# Insulin degrading enzyme (IDE), Macaca fascicularis [A0A2K5TUC3]

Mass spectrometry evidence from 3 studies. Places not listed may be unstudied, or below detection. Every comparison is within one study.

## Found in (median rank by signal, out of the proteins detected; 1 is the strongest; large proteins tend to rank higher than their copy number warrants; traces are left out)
* sperm [#860 of 1500 (1 study)]
* liver [#1500 of 4300 (1 study)]
* spinal cord [#3000 of 5200 (1 study)]
* cerebral cortex [#3500 of 5300 (1 study)]